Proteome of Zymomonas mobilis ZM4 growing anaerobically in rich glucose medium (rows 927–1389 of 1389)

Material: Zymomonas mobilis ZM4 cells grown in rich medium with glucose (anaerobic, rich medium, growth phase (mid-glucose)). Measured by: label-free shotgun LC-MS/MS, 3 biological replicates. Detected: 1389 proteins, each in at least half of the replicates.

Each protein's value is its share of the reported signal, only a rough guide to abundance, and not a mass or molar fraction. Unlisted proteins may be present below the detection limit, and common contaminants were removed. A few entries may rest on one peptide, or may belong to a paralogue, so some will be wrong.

ZMO0219 (Helicase domain protein): 68 ppm; ZMO0252 (Major intrinsic protein): 68 ppm; ZMOp39x009: 68 ppm; ZMO0205 (NAD-dependent epimerase/dehydratase): 67 ppm; ZMO1462 (Thiamine pyrimidine synthase): 67 ppm; rsmA (Ribosomal RNA small subunit methyltransferase A): 66 ppm; ZMO0888 (Resolvase domain protein): 66 ppm; ZMO0825 (Peptidoglycan glycosyltransferase): 66 ppm.
ZMO1876 (DUF2497 domain-containing protein): 66 ppm; ZMO1029 (ABC transporter related protein): 66 ppm; ZMO0801 (Secretion protein HlyD family protein): 66 ppm; ZMO0351 (DNA helicase): 65 ppm; ZMO0267 (Aspartyl protease): 65 ppm; ZMO1067 (Fe-S metabolism associated SufE): 65 ppm; ZMO1090: 64 ppm; ZMO0419 (Phospholipid/glycerol acyltransferase): 63 ppm.
ZMO0309 (Uncharacterized oxidoreductase YghA): 63 ppm; ZMO0770 (Magnesium transporter MgtE): 63 ppm; ZMO0864 (Cytidine deaminase): 63 ppm; ZMO0030 (Glyoxalase/bleomycin resistance protein/dioxygenase): 62 ppm; ZMO0904 (beta-galactosidase): 62 ppm; ZMO1149 (Zinc metalloprotease): 62 ppm; ZMO1095 (MazG family protein): 62 ppm; ZMO1602 (Acyl-CoA:diacylglycerol acyltransferase): 61 ppm.
ZMO1118 (Glutathione S-transferase domain protein): 61 ppm; truB (tRNA pseudouridine synthase B): 61 ppm; ZMO0026 (Sel1 domain protein repeat-containing protein): 61 ppm; ZMO1143 (Chloramphenicol acetyltransferase): 61 ppm; ZMO1401 (Exodeoxyribonuclease III Xth): 60 ppm; ZMO0341 (Short-chain dehydrogenase/reductase SDR): 60 ppm; ZMO1235 (Ferric uptake regulator, Fur family): 60 ppm; ZMO0613 (Flagellar basal-body rod protein FlgC): 59 ppm.
ZMO1341 (Metalloprotease): 59 ppm; ZMO1998: 58 ppm; ZMO0115 (Probable branched-chain-amino-acid aminotransferase): 57 ppm; ZMO1325 (Nucleotide-binding protein ZMO1325): 57 ppm; ZMO0495 (Translocation and assembly module TamB C-terminal domain-containing protein): 57 ppm; ZMO1319 (Tetratricopeptide repeat protein): 56 ppm; ZMO1918: 56 ppm; ZMO1203: 56 ppm.
ZMO1055 (Diguanylate cyclase/phosphodiesterase): 55 ppm; ZMO1248 (DUF3617 family protein): 55 ppm; ZMO0882 (Methyl-accepting chemotaxis sensory transducer): 55 ppm; hisB (Imidazoleglycerol-phosphate dehydratase): 54 ppm; ZMO0124 (ATPase-like protein): 54 ppm; ZMO0925 (Cold-shock DNA-binding domain protein): 53 ppm; ZMO1808 (Uncharacterized protein): 53 ppm; ZMO1006 (dihydropteroate synthase): 53 ppm.
ZMO1007 (Uncharacterized protein): 53 ppm; ZMO0685 (CRISPR-associated protein, Csy4 family): 53 ppm; ZMO1231 (Single-stranded-DNA-specific exonuclease RecJ): 53 ppm; xseB (Exodeoxyribonuclease 7 small subunit): 52 ppm; metXA (Homoserine O-acetyltransferase): 52 ppm; ZMO0846 (Sodium/hydrogen exchanger): 52 ppm; ZMO1915: 52 ppm; ZMO1059 (dihydroneopterin aldolase): 52 ppm.
ZMO0889 (Aldose 1-epimerase): 52 ppm; ZMO0626 (RNA polymerase, sigma 28 subunit, FliA/WhiG): 52 ppm; ZMO0681 (CRISPR-associated helicase Cas3 family): 51 ppm; ZMO0476 (Riboflavin biosynthesis protein RibD): 51 ppm; ZMO0643 (Flagellar motor switch protein FliM): 51 ppm; hisE (Phosphoribosyl-ATP pyrophosphatase): 51 ppm; ZMO0122 (Uncharacterized protein): 51 ppm; ZMO1610 (Uncharacterized protein): 51 ppm.
ZMO1273 (Amidohydrolase 3): 51 ppm; ZMO1958 (Uncharacterized protein): 51 ppm; ZMOp33x004: 50 ppm; ZMO0798 (RND efflux system, outer membrane lipoprotein, NodT family): 50 ppm; ZMO1268 (DNA-binding MarR family transcriptional regulator): 50 ppm; ZMO1903 (Hydroxymethylbilane synthase): 50 ppm; ZMO1284 (Gluconate 2-dehydrogenase (Acceptor)): 50 ppm; ZMO1174 (Surface antigen (D15)): 50 ppm.
ZMO1801 (Integration host factor subunit beta): 50 ppm; ZMO1581 (Antibiotic biosynthesis monooxygenase): 50 ppm; ZMO0082 (Chemotaxis protein methyltransferase): 49 ppm; ZMO1654: 49 ppm; ZMO1521 (Uncharacterized protein): 49 ppm; ZMO0224 (Methionine biosynthesis protein MetW): 48 ppm; ZMO1189 (2-polyprenylphenol 6-hydroxylase): 48 ppm; ZMO0361 (Transporter): 48 ppm.
ZMO0565 (ATP-dependent helicase HrpB): 48 ppm; nadK (NAD kinase): 47 ppm; ZMO1277: 47 ppm; gntP (Gluconate permease): 47 ppm; ZMO1306 (Hemolysin A): 47 ppm; ZMO0013 (dITP/XTP pyrophosphatase): 46 ppm; ZMO0919 (diguanylate cyclase): 46 ppm; ZMO0683 (CRISPR-associated protein, Csy2 family): 46 ppm.
ZMO1761: 46 ppm; ZMO1569 (Pyruvate formate-lyase-activating enzyme): 46 ppm; ZMO1399 (Fatty acid hydroxylase): 46 ppm; ZMO1966 (DUF4062 domain-containing protein): 45 ppm; ZMO1699 (Exodeoxyribonuclease III Xth): 45 ppm; glnD (Bifunctional uridylyltransferase/uridylyl-removing enzyme): 45 ppm; ZMO0264 (Aspartyl protease): 45 ppm; ZMO1625: 44 ppm.
ZMO1788 (Uncharacterized protein): 44 ppm; dgtP (Deoxyguanosinetriphosphate triphosphohydrolase-like protein): 44 ppm; ZMO0121 (Replication-associated recombination protein A): 44 ppm; ZMO2023 (peptidoglycan lytic exotransglycosylase): 44 ppm; sacA (Sucrose-6-phosphate hydrolase): 44 ppm; ZMO0092 (Uncharacterized protein): 43 ppm; ZMO1295: 43 ppm; ZMO1813: 43 ppm.
ZMO1057 (GCN5-related N-acetyltransferase): 43 ppm; ZMO1432 (Fusaric acid resistance protein conserved region): 43 ppm; ZMO1677 (Adenine DNA glycosylase): 43 ppm; ZMO1766 (Mg2 transporter protein CorA family protein): 43 ppm; ZMOp33x021: 42 ppm; ZMO0057 (Phage protein): 42 ppm; ZMO0356 (Cell shape-determining protein MreC): 42 ppm; ZMO1874 (BolA family protein): 42 ppm.
ZMO1088: 41 ppm; ZMO0068 (Sel1 domain protein repeat-containing protein): 41 ppm; ZMO1081 (CobQ/CobB/MinD/ParA nucleotide binding domain-containing protein): 41 ppm; ZMO1586 (Bacterioferritin): 41 ppm; ZMO0920 (C-type lysozyme inhibitor domain-containing protein): 41 ppm; ZMO1041 (NUDIX hydrolase): 41 ppm; ZMO0315 (C-type lysozyme inhibitor domain-containing protein): 41 ppm; ZMO0039: 41 ppm.
ZMO1403 (Peptidase M23): 41 ppm; dxs1 (1-deoxy-D-xylulose-5-phosphate synthase 1): 40 ppm; rmuC (DNA recombination protein RmuC homolog): 40 ppm; ZMO0868 (Hopene-associated glycosyltransferase HpnB): 40 ppm; ZMO0758 (Isochorismatase hydrolase): 40 ppm; ZMO1391 (Diacylglycerol kinase catalytic region): 40 ppm; ZMO1644 (DEAD/DEAH box helicase domain protein): 39 ppm; ZMO0598 (Integrase family protein): 39 ppm.
ZMO1932 (Uncharacterized protein): 39 ppm; trmD (tRNA (guanine-N(1)-)-methyltransferase): 39 ppm; ZMOp33x015: 38 ppm; ZMO0428 (FeS assembly SUF system protein): 38 ppm; ZMO1527 (Acriflavin resistance protein): 38 ppm; ZMOp36x048: 38 ppm; ZMO1818 (4Fe-4S ferredoxin iron-sulfur binding domain protein): 38 ppm; ZMO0003: 38 ppm.
ZMO1884: 38 ppm; ZMO1563 (Salt-induced outer membrane protein): 38 ppm; ZMO1164 (Phosphate regulon transcriptional regulatory protein PhoB): 37 ppm; ZMO0020 (LUD domain-containing protein): 37 ppm; dnaA (Chromosomal replication initiator protein DnaA): 37 ppm; ZMO1439 (Nitrilase/cyanide hydratase and apolipoprotein N-acyltransferase): 37 ppm; ZMO1781 (MscS Mechanosensitive ion channel): 37 ppm; ZMO0998: 37 ppm.
ZMO1365 (diguanylate cyclase): 37 ppm; ZMO1194 (DNA protecting protein DprA): 36 ppm; ZMO1892 (Lipoprotein): 36 ppm; ZMO0243 (Uncharacterized protein): 36 ppm; ZMO1743 (Bis(5'nucleosyl)-tetraphosphatase, ApaH): 36 ppm; ZMO1561 (Short-chain dehydrogenase/reductase SDR): 36 ppm; ZMO0850 (Sigma54 specific transcriptional regulator, Fis family): 36 ppm; ZMO0087 (Uncharacterized protein): 36 ppm.
ZMO1896: 35 ppm; queF (NADPH-dependent 7-cyano-7-deazaguanine reductase): 35 ppm; ZMO1704 (Peptidase S16 lon domain protein): 35 ppm; ZMO1125 (histidine kinase): 35 ppm; ZMO0188 (TonB-dependent siderophore receptor): 34 ppm; ZMO0695 (Uncharacterized protein): 34 ppm; ZMO1386 (5-bromo-4-chloroindolyl phosphate hydrolysis protein): 34 ppm; ZMO1967 (beta-lactamase): 34 ppm.
ZMO1811: 34 ppm; ZMO0037 (PTS IIA-like nitrogen-regulatory protein PtsN): 34 ppm; ZMO1352 (Inner membrane protein YbhL): 33 ppm; ZMO1026 (Uncharacterized protein): 33 ppm; ZMO1660 (Rap1a immunity protein domain-containing protein): 33 ppm; ZMO0509 (Uncharacterized protein): 33 ppm; ftsQ (Cell division protein FtsQ): 33 ppm; ZMO2012 (Carrier domain-containing protein): 33 ppm.
ZMO1773 (Aldo/keto reductase): 33 ppm; ZMO0231 (Uncharacterized protein): 32 ppm; ZMO0703 (Acyl-peptide hydrolase): 32 ppm; ZMO0659 (HAD-superfamily subfamily IB hydrolase, TIGR01490): 32 ppm; ZMO0497: 32 ppm; ZMO1872 (DUF4230 domain-containing protein): 32 ppm; ZMO0947 (Glycosyl transferase family 2): 32 ppm; ZMO0939 (Guanine deaminase): 32 ppm.
ZMO1121 (Transcriptional regulator, MerR family): 31 ppm; ZMO0190 (Transcriptional regulator, RpiR family): 31 ppm; ZMOp32x011: 31 ppm; rluD (Ribosomal large subunit pseudouridine synthase D): 31 ppm; ZMO0961 (Cytochrome c class I): 31 ppm; rsmG (Ribosomal RNA small subunit methyltransferase G): 31 ppm; ZMO0809 (UPF0235 protein ZMO0809): 31 ppm; ZMO1917 (8-amino-7-oxononanoate synthase): 31 ppm.
ZMO1455 (Resolvase domain protein): 31 ppm; ZMO1322 (Two component transcriptional regulator, winged helix family): 30 ppm; ZMOp33x031: 30 ppm; ZMO0371 (Aspartate racemase): 30 ppm; mutM (Formamidopyrimidine-DNA glycosylase): 30 ppm; ZMO1554 (Ribosomal RNA small subunit methyltransferase E): 29 ppm; ZMO0173 (Cell division protein ZapA): 29 ppm; ZMO1094 (Beta-lactamase domain protein): 29 ppm.
ZMO1568 (TonB-dependent receptor): 29 ppm; ZMO0972 (Hopanoid biosynthesis associated glycosyl transferase protein HpnI): 29 ppm; lexA (LexA repressor): 29 ppm; ZMO1317 (Thymidylate kinase): 29 ppm; ZMOp39x034: 29 ppm; ZMO0893 (Beta-lactamase): 29 ppm; ZMO1655 (Antioxidant, AhpC/TSA family protein): 29 ppm; ZMO1975 (Ornithine cyclodeaminase/mu-crystallin): 28 ppm.
truA (tRNA pseudouridine synthase A): 28 ppm; ZMO1433 (DNA-directed DNA polymerase): 28 ppm; ZMO1696 (Zinc-type alcohol dehydrogenase-like protein): 28 ppm; ZMO0325 (Beta-barrel assembly complex subunit BamF): 28 ppm; ZMO0984 (Peptidase M23): 28 ppm; pth (Peptidyl-tRNA hydrolase): 28 ppm; ZMO1992 (Carboxymethylenebutenolidase): 27 ppm; ZMO0174 (SnoaL): 27 ppm.
ZMO0265 (Uncharacterized protein): 27 ppm; ZMOp36x038: 27 ppm; ZMO1919 (Thiol-disulfide isomerase): 27 ppm; ZMO1197: 27 ppm; ZMO0631 (Sigma54 specific transcriptional regulator, Fis family): 27 ppm; ZMO0706: 27 ppm; ZMO1650 (Beta-lactamase): 27 ppm; ZMO0747 (DUF3617 family protein): 27 ppm.
ZMO1950 (Aminotransferase): 26 ppm; ZMO1603 (Beta-lactamase hydrolase-like protein phosphatase-like domain-containing protein): 26 ppm; ZMO1020 (ornithine decarboxylase): 26 ppm; ZMO0028 (Restriction endonuclease): 26 ppm; ZMO1679 (AMP nucleosidase): 26 ppm; ZMO0907 (Glucans biosynthesis glucosyltransferase H): 26 ppm; ZMO1012 (Uncharacterized protein): 25 ppm; ZMO1944 (Transcriptional regulator, GntR family with aminotransferase domain): 25 ppm.
ZMO0952: 25 ppm; miaA (tRNA dimethylallyltransferase): 25 ppm; ZMO1806 (Acetyltransferase): 25 ppm; ZMO1949 (Ribosyldihydronicotinamide dehydrogenase (Quinone)): 25 ppm; ZMO0785 (Putative pre-16S rRNA nuclease): 25 ppm; ZMO0456 (Ferredoxin): 24 ppm; ZMO1018 (Phospholipid/cholesterol/gamma-HCH transport system permease protein): 24 ppm; ZMO0459 (Lipoprotein releasing system, transmembrane protein, LolC/E family): 24 ppm.
ZMO0488 (Lipoprotein): 24 ppm; ZMO1510: 24 ppm; ZMO0548 (histidine kinase): 24 ppm; ZMO0710 (DUF2066 domain-containing protein): 24 ppm; ZMO1578 (Short-chain dehydrogenase/reductase SDR): 24 ppm; ZMOp36x018: 24 ppm; ZMO0314 (Cardiolipin synthase): 23 ppm; ZMO0597 (Uncharacterized protein): 23 ppm.
ZMO1979 (Chromosome partitioning protein ParA): 23 ppm; ZMO0606 (Flagellar protein FlgJ N-terminal domain-containing protein): 23 ppm; ZMO0293 (Sugar transporter): 23 ppm; ZMO0011 (RiboL-PSP-HEPN domain-containing protein): 23 ppm; ZMO0601 (histidine kinase): 23 ppm; ZMO0133 (Sel1 domain protein repeat-containing protein): 23 ppm; ZMO0675 (Transcriptional regulator, LysR family): 23 ppm; ZMO0059 (Glycerate kinase): 23 ppm.
coaX (Type III pantothenate kinase): 23 ppm; ZMOp36x028: 23 ppm; ZMO0909 (Glycosyl transferase group 1): 23 ppm; ZMO1276 (Uncharacterized protein): 23 ppm; ZMO0784: 23 ppm; ZMO0269 (Uncharacterized protein): 23 ppm; ZMOp36x039: 22 ppm; ZMO1809: 21 ppm.
ZMO1473 (Uncharacterized protein): 21 ppm; ZMO1042 (TPM domain-containing protein): 21 ppm; ZMO0359 (Penicillin-binding protein 2): 21 ppm; ZMO0507 (Protein ZMO0507): 21 ppm; ZMO1748 (Transcriptional regulator, ArsR family): 21 ppm; ZMO0345 (Endonuclease/exonuclease/phosphatase): 20 ppm; ZMO0472 (RpsU-divergently transcribed protein): 20 ppm; ZMO0866 (Cation diffusion facilitator family transporter): 20 ppm.
ZMOp33x003: 20 ppm; ZMO1880 (Uncharacterized protein): 20 ppm; ZMO1728 (Uncharacterized protein): 20 ppm; ZMO1989 (Methylated-DNA/protein-cysteine methyltransferase): 20 ppm; ZMO0894 (NERD domain protein): 20 ppm; ZMO1393 (Permease YjgP/YjgQ family protein): 20 ppm; ZMO1065 (Phage shock protein C, PspC): 20 ppm; ZMOp33x018: 20 ppm.
ZMO0403 (Ppx/GppA phosphatase): 20 ppm; ZMO1232 (Glycosyl transferase group 1): 20 ppm; ZMO1169 (ATPase BadF/BadG/BcrA/BcrD type): 20 ppm; rnhB (Ribonuclease HII): 20 ppm; rlmH (Ribosomal RNA large subunit methyltransferase H): 20 ppm; ZMO1129 (Uncharacterized protein): 20 ppm; aroK (Shikimate kinase): 20 ppm; ZMO2007 (DUF2155 domain-containing protein): 19 ppm.
grp (Glutamate uptake regulatory protein): 19 ppm; ZMO0233 (SnoaL-like domain-containing protein): 19 ppm; ZMO1579 (Hydrolases of the alpha/beta superfamily K06889): 19 ppm; ZMO1877 (Glutamine cyclotransferase): 19 ppm; ZMO1914 (Integrase family protein): 19 ppm; ihfA (Integration host factor subunit alpha): 19 ppm; ZMOp36x040: 18 ppm; ZMO1181 (N-formylglutamate amidohydrolase): 18 ppm.
ZMO1540 (FeoA family protein): 18 ppm; ZMO0321 (dihydrofolate reductase): 18 ppm; ZMO1634 (Smr protein/MutS2): 18 ppm; ZMO1450 (Deoxyribodipyrimidine photo-lyase): 18 ppm; ZMO1162 (histidine kinase): 17 ppm; ZMO0928 (Peptidase S58 DmpA): 17 ppm; ZMO0578 (Sodium:dicarboxylate symporter): 17 ppm; ZMO0571 (Binding-protein-dependent transport systems inner membrane component): 17 ppm.
ZMO1921: 17 ppm; lolD (Lipoprotein-releasing system ATP-binding protein LolD): 17 ppm; ZMO1611 (DUF3618 domain-containing protein): 17 ppm; ZMO0033 (UPF0260 protein ZMO0033): 16 ppm; ZMO0754 (Sterol-binding domain protein): 16 ppm; ZMO0956 (Ubiquinol-cytochrome c reductase iron-sulfur subunit): 16 ppm; ZMO0112 (PepSY domain-containing protein): 16 ppm; ZMO1945 (Phenazine biosynthesis protein PhzF family): 16 ppm.
ZMOp36x044: 16 ppm; hemH (Ferrochelatase): 16 ppm; tilS (tRNA(Ile)-lysidine synthase): 16 ppm; ZMO0642 (Flagellar protein FliL): 16 ppm; ZMO0981 (ABC transporter related protein): 16 ppm; ruvA (Holliday junction branch migration complex subunit RuvA): 16 ppm; ZMO1855 (Glutamine amidotransferase class-I): 16 ppm; ZMO0307 (Capsule polysaccharide biosynthesis protein): 16 ppm.
ybeY (Endoribonuclease YbeY): 16 ppm; ZMO0110 (Glycosyl transferase family 2): 16 ppm; ZMO1923 (Sulfatase): 16 ppm; ZMO0632: 15 ppm; plsY (Glycerol-3-phosphate acyltransferase): 15 ppm; ZMO0263 (Aspartyl protease): 15 ppm; ZMO1326 (PTS system fructose subfamily IIA component): 15 ppm; ZMO0197 (Penicillin-binding protein 1A): 15 ppm.
ZMO1681 (Uncharacterized transporter ZMO1681): 15 ppm; hrcA (Heat-inducible transcription repressor HrcA): 14 ppm; ZMO0258 (histidine kinase): 14 ppm; rnhA (Ribonuclease H): 14 ppm; ZMO0416: 14 ppm; ZMO1739 (Signal transduction histidine kinase, LytS): 14 ppm; ZMO0614 (Flagellar basal body rod protein FlgB): 14 ppm; ZMO1648 (Type-5 uracil-DNA glycosylase): 14 ppm.
ZMO1961 (DUF2336 domain-containing protein): 14 ppm; ZMO1061 (Sigma54 specific transcriptional acivator, PspF, Fis family): 14 ppm; ZMO1680 (Extensin family protein): 13 ppm; ZMO0222 (DUF1330 domain-containing protein): 13 ppm; ZMO0880 (histidine kinase): 13 ppm; ZMO1997 (Protoporphyrinogen IX oxidase): 13 ppm; ZMO0996 (MscS Mechanosensitive ion channel): 13 ppm; ZMO1402 (Iron-sulfur cluster assembly accessory protein): 13 ppm.
ZMO1308 (DNA polymerase III chi subunit HolC): 13 ppm; ZMO1158 (Aspartate racemase): 13 ppm; ZMO1252 (Cytochrome c biogenesis factor-like protein): 13 ppm; ZMO0471 (Transcriptional regulator, LysR family): 13 ppm; ZMO0479 (Peptidoglycan-binding LysM): 13 ppm; tatB (Sec-independent protein translocase protein TatB): 12 ppm; ZMO1875 (Aldolase): 12 ppm; ZMOp39x030: 12 ppm.
ZMO0268 (Uncharacterized protein): 12 ppm; ZMO0777 (Beta-lactamase domain protein): 12 ppm; ZMO1735 (Glycosyl transferase group 1): 12 ppm; ZMO0060 (Uncharacterized protein): 12 ppm; aat (Leucyl/phenylalanyl-tRNA--protein transferase): 12 ppm; ZMO1394 (Permease YjgP/YjgQ family protein): 12 ppm; ZMO1574 (Transcriptional regulator, LysR family): 12 ppm; ZMO0175 (Uncharacterized protein): 11 ppm.
ZMO0079 (Response regulator receiver protein): 11 ppm; ZMO0343 (Probable branched-chain-amino-acid aminotransferase): 11 ppm; coaD (Phosphopantetheine adenylyltransferase): 11 ppm; ZMO1440 (Porin domain-containing protein): 11 ppm; ZMO1428 (Diacylglycerol kinase catalytic region): 11 ppm; ZMO1859 (Carbohydrate-selective porin OprB): 11 ppm; ZMO0228 (Polysaccharide biosynthesis protein): 11 ppm; ZMO2026 (Uncharacterized protein): 11 ppm.
ZMO1476 (Uncharacterized protein): 11 ppm; ZMO1672 (Uncharacterized protein): 11 ppm; ZMO1413 (Ribosomal-protein-alanine acetyltransferase): 11 ppm; ZMO0208 (GCN5-related N-acetyltransferase): 11 ppm; ZMO1628 (PepSY-associated TM helix domain protein): 11 ppm; ZMO0786 (Membrane bound FAD containing D-sorbitol dehydrogenase): 10 ppm; ZMO1624 (Mg chelatase, subunit ChlI): 10 ppm; ZMO0560 (Aminotransferase class I and II): 10 ppm.
ZMO1465 (Serine transporter): 10 ppm; ZMO0502 (Uncharacterized protein): 10 ppm; ZMO0223 (Putative auto-transporter adhesin head GIN domain-containing protein): 10 ppm; ZMO0774 (Transcriptional regulator, LysR family): 10 ppm; ZMO0573 (Glutaredoxin, GrxB family): 10 ppm; ZMO0160 (Thioesterase superfamily protein): 10 ppm; ZMO0271: 9.8 ppm; ZMO1261 (Extracellular solute-binding protein family 3): 9.7 ppm.
ZMO1734 (CDP-glycerol:poly(Glycerophosphate) glycerophosphotransferase): 9.7 ppm; ZMO0387 (Phage major head protein): 9.6 ppm; ZMO0940 (Transcriptional regulator, MarR family): 9.5 ppm; ZMO0496 (Surface antigen (D15)): 9.5 ppm; ZMO1265 (Metal-binding protein): 9.3 ppm; ZMO0043 (Nucleoside triphosphate pyrophosphatase): 9.3 ppm; tdk (Thymidine kinase): 9.2 ppm; ZMOp33x029: 9.2 ppm.
ZMO0617 (OmpA-like domain-containing protein): 9 ppm; cheD (Probable chemoreceptor glutamine deamidase CheD): 8.9 ppm; ZMO0736 (Biotin carboxyl carrier protein of acetyl-CoA carboxylase): 8.8 ppm; ZMO0281 (Transcriptional regulator, TetR family): 8.8 ppm; ZMO1545 (Heat shock protein DnaJ domain protein): 8.7 ppm; uppS (Isoprenyl transferase): 8.7 ppm; ZMO1497 (Amino acid permease-associated region): 8.7 ppm; ZMOp33x019: 8.7 ppm.
ZMO2040: 8.1 ppm; ZMO0686 (Signal transduction protein): 8.1 ppm; ZMO1010 (Cytoplasmic protein): 8.1 ppm; ZMO1216 (histidine kinase): 8 ppm; acpS (Holo-[acyl-carrier-protein] synthase): 8 ppm; ZMO1390 (Phosphatidate cytidylyltransferase): 7.9 ppm; ZMO0513 (Phosphoesterase PA-phosphatase related protein): 7.8 ppm; ZMO0718: 7.8 ppm.
ZMO0793 (Uncharacterized protein): 7.7 ppm; ZMO0666 (DUF1318 domain-containing protein): 7.6 ppm; ZMO1547 (Transcriptional regulator, TetR family): 7.6 ppm; ZMOp36x027: 7.4 ppm; ZMO1447 (GumN family protein): 7.3 ppm; ZMO0001 (TonB-dependent receptor plug): 7.3 ppm; ZMO1336 (Transcriptional regulator, LysR family): 7.2 ppm; ZMO1506 (Uncharacterized protein): 7.1 ppm.
ZMO1477 (Uncharacterized protein): 7.1 ppm; ZMO0915 (P-type Cu(+) transporter): 7.1 ppm; ZMO1255 (Cytochrome c assembly protein): 6.9 ppm; ZMOp39x004: 6.9 ppm; ZMO1854 (Transcriptional regulator, GntR family with aminotransferase domain): 6.4 ppm; ZMOp36x031: 6.3 ppm; ZMO0950 (GCN5-related N-acetyltransferase): 6.2 ppm; yacG (DNA gyrase inhibitor YacG): 6.2 ppm.
ZMO1647 (2-amino-4-hydroxy-6-hydroxymethyldihydropteridine pyrophosphokinase): 6.2 ppm; ZMO1960 (Uncharacterized protein): 6.1 ppm; ZMOp39x031: 5.8 ppm; ZMO1786 (Uncharacterized protein): 5.8 ppm; ZMO0506 (Class I peptide chain release factor): 5.5 ppm; ZMO0652 (Flagellar secretion chaperone FliS): 5.4 ppm; ZMO0336 (Heat shock protein DnaJ domain protein): 5.3 ppm; ZMO0277 (Lipopolysaccharide export system protein LptC): 5.2 ppm.
ZMO1101 (tRNA threonylcarbamoyladenosine biosynthesis protein TsaE): 5.2 ppm; ZMO1700 (Uncharacterized protein): 5 ppm; ZMO0002 (Aminotransferase class I and II): 4.9 ppm; ZMO1185 (Uracil-DNA glycosylase superfamily): 4.8 ppm; ZMO0705 (Regulatory protein RecX): 4.7 ppm; ZMO0313 (L-2-amino-thiazoline-4-carboxylic acid hydrolase-like protein): 4.7 ppm; coaE (Dephospho-CoA kinase): 4.5 ppm; ZMO0616 (MotA/TolQ/ExbB proton channel): 4.5 ppm.
ZMO0480 (histidine kinase): 4.4 ppm; ZMO1711 (PurR-regulated permease PerM): 4.4 ppm; ZMO1064 (Phage shock protein B): 4.3 ppm; ZMO0789 (TonB-dependent receptor): 4.2 ppm; ZMO0195 (N-acetylmuramoyl-L-alanine amidase): 4 ppm; ZMO1213 (Uncharacterized protein): 4 ppm; ZMO0494 (Bcr/CflA family efflux transporter): 3.9 ppm; ZMO0744 (Transporter): 3.9 ppm.
ZMO0841 (Chloride channel core): 3.8 ppm; ZMOp32x008: 3.8 ppm; ZMO2005 (ATP synthase protein I): 3.7 ppm; ZMOp36x022: 3.7 ppm; ZMO1456 (Lysine exporter protein (LYSE/YGGA)): 3.6 ppm; ZMO1458 (Uncharacterized protein): 3.4 ppm; ZMO0192 (Peptidase M48 Ste24p): 3.4 ppm; ZMO1584: 3.2 ppm.
ZMO0591 (NifU-like involved in Fe-S cluster formation): 3.2 ppm; ZMO1857 (Transcriptional regulator, LysR family): 3.1 ppm; ZMO1176 (histidine kinase): 3.1 ppm; ZMO1567 (Aminoglycoside phosphotransferase): 2.9 ppm; ZMO0012 (Heme chaperone HemW): 2.8 ppm; ZMO1883 (D-isomer specific 2-hydroxyacid dehydrogenase NAD-binding protein): 2.8 ppm; ZMO0101 (NAD-dependent epimerase/dehydratase): 2.6 ppm; ZMO0044 (Sel1 domain protein repeat-containing protein): 2.6 ppm.
ZMOp36x030: 2.5 ppm; ZMO0892 (Helicase c2): 2.5 ppm; ruvC (Crossover junction endodeoxyribonuclease RuvC): 2.4 ppm; ZMO1091 (DNA polymerase III, delta prime subunit): 2.3 ppm; ZMO0751 (Mov34/MPN/PAD-1 family protein): 2 ppm; ZMO1662: 1.9 ppm; ZMOp33x022: 1.8 ppm.